## Protein composition of mare endometrial biopsies with mild or moderate fibrosis (rows 1–254 of 2035)

Endometrial biopsies from cycling mares were graded histologically for fibrosis: category IIA is mild and category IIB is moderate. Biopsies with and without endometritis, an inflammation of the uterine lining, were included. Persistent post-breeding endometritis is thought to promote endometrosis, a fibrotic degeneration of the endometrium that reduces fertility. This page pools all groups to describe the overall protein content of the tissue.

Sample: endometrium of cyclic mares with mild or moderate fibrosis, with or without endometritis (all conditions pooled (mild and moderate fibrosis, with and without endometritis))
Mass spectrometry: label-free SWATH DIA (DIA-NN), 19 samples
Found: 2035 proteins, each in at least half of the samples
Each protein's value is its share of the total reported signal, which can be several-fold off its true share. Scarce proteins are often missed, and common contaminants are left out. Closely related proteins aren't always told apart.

HBB – Hemoglobin subunit beta — 10%
HBA – Hemoglobin subunit alpha — 7.4%
H2BC26 – Histone H2B — 7.2%
ALB – Albumin — 3.8%
H2AC15 – Histone H4 — 3.7%
A0A3Q2I7K7 – Globin domain-containing protein — 3.4%
ACTB – Actin, cytoplasmic 1 — 2.8%
IGHM – Immunoglobulin heavy constant mu — 2.2%
H3-3A — 2.1%
APOA1 – Apolipoprotein A-I — 1.9%
SCGB1A1 – Uteroglobin — 1.7%
H1-3 — 1.4%
H2AC8 – H2A clustered histone 8 — 1.3%
H1-12 – H1.12 linker histone, cluster member — 0.92%
EEF1A1 – Elongation factor 1-alpha 1 — 0.88%
TF – Serotransferrin — 0.77%
LGALS1 – Galectin — 0.7%
SOD1 – Superoxide dismutase [Cu-Zn] — 0.6%
SERPINA1 – Serpin family A member 1 — 0.53%
H1-0 – Histone H1.0 — 0.53%
ALDH1A1 – Aldehyde dehydrogenase 1A1 — 0.52%
LOC100067869 – Haptoglobin — 0.45%
ANXA5 – Annexin — 0.45%
YWHAE – 14-3-3 protein epsilon — 0.44%
RPS2 – Small ribosomal subunit protein uS5 — 0.43%
LOC100072592 – Purine nucleoside phosphorylase — 0.43%
TUBA1A – Tubulin alpha chain — 0.39%
LOC100053249 – Glutathione S-transferase — 0.37%
GAPDH – Glyceraldehyde-3-phosphate dehydrogenase — 0.37%
A0A9L0RYU0 – Ig-like domain-containing protein — 0.33%
ANXA2 – Annexin — 0.32%
PRDX1 – Peroxiredoxin-1 — 0.32%
H1-5 – H1.5 linker histone, cluster member — 0.3%
S100A11 – Protein S100 — 0.3%
TPM4 – Tropomyosin alpha-4 chain — 0.3%
PPIA – Peptidyl-prolyl cis-trans isomerase — 0.29%
HSP90AA1 – Heat shock protein HSP 90-alpha — 0.29%
TALDO1 – Transaldolase — 0.28%
S100A4 – Protein S100 — 0.27%
ABHD14B – Putative protein-lysine deacylase ABHD14B — 0.26%
HNRNPA2B1 – Heterogeneous nuclear ribonucleoproteins A2/B1 — 0.25%
PFN1 – Profilin — 0.25%
LOC100050685 – Carboxylic ester hydrolase — 0.25%
MSN – Moesin — 0.24%
ENO1 – phosphopyruvate hydratase — 0.24%
LDHB – L-lactate dehydrogenase — 0.24%
ANXA1 – Annexin A1 — 0.24%
COL14A1 – Collagen alpha-1(XIV) chain — 0.24%
PARK7 – protein deglycase — 0.23%
HNRNPK – Heterogeneous nuclear ribonucleoprotein K — 0.23%
P4HB – Protein disulfide-isomerase — 0.23%
A0A3Q2H705 – Ig-like domain-containing protein — 0.23%
CALR — 0.22%
TUBB – Tubulin beta chain — 0.22%
MACROH2A1 – MacroH2A.1 histone — 0.22%
HSPA1A — 0.22%
A0A9L0R9S5 – Ig-like domain-containing protein — 0.21%
LUM – Lumican — 0.21%
AHNAK – AHNAK nucleoprotein — 0.21%
SELENBP1 – Methanethiol oxidase — 0.2%
HNRNPA1 – Heteroous nuclear ribonucleoprotein A1 — 0.18%
FGA – Fibrinogen alpha chain — 0.18%
TRAP1 – Heat shock protein 75 kDa, mitochondrial — 0.18%
UROD – Uroporphyrinogen decarboxylase — 0.17%
ACTA2 – Actin alpha 2, smooth muscle — 0.17%
FGB – Fibrinogen beta chain — 0.17%
S100A13 – Protein S100-A13 — 0.17%
HSPA8 – Heat shock cognate 71 kDa protein — 0.17%
PEBP1 – Phosphatidylethanolamine-binding protein 1 — 0.17%
PRDX2 – Peroxiredoxin-2 — 0.17%
H2AZ2 – Histone H2A — 0.17%
NME2 – Nucleoside diphosphate kinase — 0.17%
A2M – Alpha-2-macroglobulin — 0.16%
HRG – Histidine-rich glycoprotein — 0.16%
HNRNPD – Heteroous nuclear ribonucleoprotein D — 0.16%
F6Z2I7 – Glutathione S-transferase — 0.16%
HSP90AB1 – Heat shock protein HSP 90-beta — 0.15%
ATP5F1B – ATP synthase subunit beta — 0.14%
Q28388 – Uterocalin — 0.14%
DPYSL3 – Dihydropyrimidinase like 3 — 0.14%
A1BG – Alpha-1-B glycoprotein — 0.14%
PGAM1 – Phosphoglycerate mutase — 0.13%
PDIA3 – Protein disulfide-isomerase — 0.13%
MDH1 – Malate dehydrogenase — 0.13%
OGN – Mimecan — 0.13%
HSPB1 – Heat shock protein beta-1 — 0.13%
SRSF3 – Serine/arginine-rich splicing factor 3 — 0.13%
DCN – Decorin — 0.12%
ATP5F1A – ATP synthase subunit alpha — 0.12%
NPM1 – Nucleophosmin — 0.12%
TPI1 – Triosephosphate isomerase — 0.12%
A0A9L0RWE3 – Copper transport protein ATOX1 — 0.12%
HSPA5 – Endoplasmic reticulum chaperone BIP — 0.12%
HNRNPU – Heterogeneous nuclear ribonucleoprotein U — 0.11%
PPIB – Peptidyl-prolyl cis-trans isomerase B — 0.11%
HMGB1 – High mobility group protein B1 — 0.11%
AGR2 – Anterior gradient 2, protein disulphide isomerase family member — 0.11%
CMPK1 – UMP-CMP kinase — 0.11%
CFL1 – Cofilin 1 — 0.11%
RAN – GTP-binding nuclear protein Ran — 0.11%
TAGLN2 – Transgelin — 0.11%
AK1 – Adenylate kinase isoenzyme 1 — 0.11%
MDH2 – Malate dehydrogenase — 0.11%
DDX39B – Spliceosome RNA helicase DDX39B — 0.11%
MEAK7 – Coactosin-like protein — 0.1%
AHSG – Alpha-2-HS-glycoprotein — 0.1%
GC – Vitamin D-binding protein — 0.1%
HP1BP3 – Heterochromatin protein 1-binding protein 3 — 0.1%
TXN – Thioredoxin — 0.1%
CA1 – Carbonic anhydrase 1 — 0.1%
CNDP2 – Cytosolic non-specific dipeptidase — 0.1%
HSPE1 – 10 kDa heat shock protein, mitochondrial — 0.1%
SFPQ – Splicing factor proline and glutamine rich — 0.099%
HSP90B1 – Endoplasmin — 0.098%
PGFS – Aldo-keto reductase family 1 member C23-like protein — 0.098%
EIF5A2 – Eukaryotic translation initiation factor 5A — 0.095%
S100A6 – Protein S100-A6 — 0.095%
CKB – Creatine kinase B-type — 0.094%
EEF1B2 – Eukaryotic translation elongation factor 1 beta 2 — 0.094%
LMAN2 – Lectin, mannose binding 2 — 0.093%
PDIA6 – Protein disulfide-isomerase A6 — 0.093%
COL6A2 – Collagen alpha-2(VI) chain — 0.092%
FKBP11 — 0.092%
TUBB4B — 0.091%
RPLP2 – Large ribosomal subunit protein P2 — 0.091%
PRELP – Proline and arginine rich end leucine rich repeat protein — 0.089%
AKR1B1 – Aldo-keto reductase family 1 member B1 — 0.088%
TUBA4A – Tubulin alpha 4a — 0.087%
LDHA – L-lactate dehydrogenase — 0.087%
PRDX6 – Peroxiredoxin-6 — 0.085%
NCL – Nucleolin — 0.085%
IDH1 – isocitrate dehydrogenase (NADP(+)) — 0.084%
HSPD1 – 60 kDa heat shock protein, mitochondrial — 0.084%
RHOA – Ras homolog family member A — 0.083%
PGD – 6-phosphogluconate dehydrogenase, decarboxylating — 0.082%
APOA2 – Apolipoprotein A-II — 0.082%
HNRNPC – Heteroous nuclear ribonucleoprotein C — 0.082%
LOC102150222 – Ubiquitin conjugating enzyme E2 N — 0.081%
HPX – Hemopexin — 0.081%
BGN – Biglycan — 0.08%
EIF4A2 – RNA helicase — 0.08%
ACTN4 – F-actin cross-linking protein — 0.08%
S100A10 – Protein S100-A10 — 0.08%
YWHAZ – Tyrosine 3-monooxygenase/tryptophan 5-monooxygenase activation protein zeta — 0.079%
GNAO1 – Guanine nucleotide-binding protein G(o) subunit alpha — 0.079%
ALDH7A1 – Alpha-aminoadipic semialdehyde dehydrogenase — 0.079%
ADK – Adenosine kinase — 0.078%
ANXA6 – Annexin — 0.078%
VCP – Transitional endoplasmic reticulum ATPase — 0.077%
UBB – Polyubiquitin-B — 0.077%
RPSA – Small ribosomal subunit protein uS2 — 0.076%
EEF2 – Elongation factor 2 — 0.073%
VNN1 – Pantetheinase — 0.073%
ANXA4 – Annexin — 0.073%
HNRNPA3 – Heterogeneous nuclear ribonucleoprotein A3 — 0.072%
VAT1 – Synaptic vesicle membrane protein VAT-1 homolog — 0.071%
ANP32A – Acidic leucine-rich nuclear phosphoprotein 32 family member — 0.07%
H1-10 – H1.10 linker histone — 0.07%
FAU – FAU ubiquitin like and ribosomal protein S30 fusion — 0.07%
RPS25 – Small ribosomal subunit protein eS25 — 0.069%
FLNA – Filamin A — 0.069%
ILF3 – Interleukin enhancer binding factor 3 — 0.069%
JCHAIN – Joining chain of multimeric IgA and IgM — 0.069%
HNRNPR – Heteroous nuclear ribonucleoprotein R — 0.069%
RAB1A – small monomeric GTPase — 0.068%
A0A5F5PNV1 – glutathione transferase — 0.068%
CCT3 – T-complex protein 1 subunit gamma — 0.067%
F6T1A4 – Large ribosomal subunit protein uL11 — 0.067%
NAXE – NAD(P)H-hydrate epimerase — 0.067%
MYL6 – Myosin light chain 6 — 0.067%
ST13 – ST13 Hsp70 interacting protein — 0.066%
NUP210L — 0.065%
PSAP – Prosaposin — 0.065%
PGRMC1 – Membrane-associated progesterone receptor component 1 — 0.065%
RPS7 – 40S ribosomal protein S7 — 0.065%
PGK1 – Phosphoglycerate kinase 1 — 0.064%
DYNLL2 – Dynein light chain LC8-type 2 — 0.064%
A0A3Q2GYF4 – Large ribosomal subunit protein uL5 — 0.064%
CAT – Catalase — 0.064%
HNRNPH1 – Heteroous nuclear ribonucleoprotein H1 — 0.063%
RPS3 – Small ribosomal subunit protein uS3 — 0.062%
GSN – Gelsolin — 0.062%
RPS19 – Small ribosomal subunit protein eS19 — 0.062%
PSME1 – Proteasome activator complex subunit 1 — 0.062%
CLTC – Clathrin heavy chain — 0.061%
CSRP1 – Cysteine and glycine-rich protein 1 — 0.061%
NONO – Non-POU domain-containing octamer-binding protein — 0.061%
PRXL2A – Peroxiredoxin-like 2A — 0.061%
EPB41L2 – Protein 4.1 — 0.06%
PKM – Pyruvate kinase — 0.059%
PDIA4 – Protein disulfide-isomerase A4 — 0.059%
MYOF – Myoferlin — 0.059%
RBP2 – Retinol binding protein 2 — 0.059%
A0A3Q2HJE7 – Cystatin domain-containing protein — 0.058%
S100A1 – Protein S100 — 0.057%
RPS13 – Small ribosomal subunit protein uS15 — 0.057%
RPS3A – Small ribosomal subunit protein eS1 — 0.057%
APRT – Adenine phosphoribosyltransferase — 0.057%
CCT8 – T-complex protein 1 subunit theta — 0.056%
RPL8 – Large ribosomal subunit protein uL2 — 0.056%
HNRNPAB – Heterogeneous nuclear ribonucleoprotein A/B — 0.056%
RPL27A – Large ribosomal subunit protein uL15 — 0.056%
ANXA3 – Annexin — 0.056%
PGM2 – Phosphoglucomutase 2 — 0.056%
LOC111768996 – Peptidase S1 domain-containing protein — 0.055%
UBE2V1 – Ubiquitin conjugating enzyme E2 V1 — 0.055%
CDC42 – Cell division control protein 42 homolog — 0.055%
RPS8 – 40S ribosomal protein S8 — 0.055%
PTBP1 – Polypyrimidine tract-binding protein 1 — 0.054%
MYH9 – Myosin-9 — 0.054%
ALDH2 – Aldehyde dehydrogenase, mitochondrial — 0.053%
SUB1 – Activated RNA polymerase II transcriptional coactivator p15 — 0.053%
FKBP4 – peptidylprolyl isomerase — 0.053%
OLFML3 – Olfactomedin like 3 — 0.053%
F6VIG9 – Adenosylhomocysteinase — 0.053%
RAC1 – small monomeric GTPase — 0.053%
LOC100069318 – Glutathione S-transferase — 0.052%
PDXK – Pyridoxal kinase — 0.052%
ESD – S-formylglutathione hydrolase — 0.052%
CYP2U1 – Hydroxyacyl-coenzyme A dehydrogenase, mitochondrial — 0.052%
TAGLN — 0.052%
LOC100059927 – 60S ribosomal protein L7a — 0.052%
TPM1 – Tropomyosin 1 — 0.051%
PCBD1 – Pterin-4-alpha-carbinolamine dehydratase — 0.051%
YWHAB – Tyrosine 3-monooxygenase/tryptophan 5-monooxygenase activation protein beta — 0.051%
ACTN1 – F-actin cross-linking protein — 0.051%
CFB – Complement factor B — 0.051%
PSME2 – Proteasome activator complex subunit 2 — 0.051%
RPS11 – Ribosomal protein S11 — 0.051%
SERPINC1 – Antithrombin-III — 0.051%
ALDOA – Fructose-bisphosphate aldolase — 0.051%
RPS15A – 40S ribosomal protein S15a — 0.051%
FGG – Fibrinogen gamma chain — 0.05%
RPL13A – Large ribosomal subunit protein uL13 — 0.05%
PRPF8 – Pre-mRNA-processing-splicing factor 8 — 0.05%
SRI – Sorcin — 0.05%
A0A5F5PSP3 – Ig-like domain-containing protein — 0.049%
LCN2 – Lipocalin 2 — 0.049%
BLVRB – Biliverdin reductase B — 0.049%
AHCY — 0.049%
RPL22 – Large ribosomal subunit protein eL22 — 0.049%
GDI2 – Rab GDP dissociation inhibitor — 0.048%
GLO1 – Lactoylglutathione lyase — 0.047%
NUTF2 – Nuclear transport factor 2 — 0.047%
PLA2G2A – Phospholipase A2 — 0.047%
PMM2 – Phosphomannomutase — 0.047%
PTGES3 – Prostaglandin E synthase 3 — 0.047%
COL18A1 – Collagen type XVIII alpha 1 chain — 0.047%
VIM – Vimentin — 0.047%
LOC100055584 – Large ribosomal subunit protein uL23 — 0.047%
DDX17 – RNA helicase — 0.047%
EPHX1 – Epoxide hydrolase — 0.046%
ARHGDIA – Rho GDP-dissociation inhibitor 1 — 0.046%
A0A9L0SM73 – 60S ribosomal protein L6 — 0.046%

Hemoglobin chains, albumin, transferrin, apolipoprotein A-I and haptoglobin rank high because the biopsies contain blood and interstitial fluid. Core histones and linker histones are prominent alongside actin, elongation factor 1-alpha and glycolytic enzymes. Uteroglobin, a secretoglobin typical of uterine epithelium, is also among the most abundant proteins.